**Mus musculus Btnl6 Butyrophilin-like 6**

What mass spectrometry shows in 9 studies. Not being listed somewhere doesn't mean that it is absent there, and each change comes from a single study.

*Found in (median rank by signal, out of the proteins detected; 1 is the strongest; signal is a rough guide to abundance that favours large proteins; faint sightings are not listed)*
* small intestine epithelium	#1600 of 4900 (1 study)
* ileum	#2700 of 6100 (1 study)
* intestine	#3200 of 6000 (4 studies, 1700 to 4200)
* intestinal epithelial cells	#4100 of 7300 (1 study)

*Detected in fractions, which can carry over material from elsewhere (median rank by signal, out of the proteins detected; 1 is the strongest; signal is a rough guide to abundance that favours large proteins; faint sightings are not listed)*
* intestine, integral membranes	#270 of 1900 (1 study)

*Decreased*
* mouse embryonic fibroblasts and early iPSC colonies during reprogramming with Yamanaka factors; CYLD-deficient vs wild-type, day 3 of reprogramming: quantified only in WT day 3 (n=3)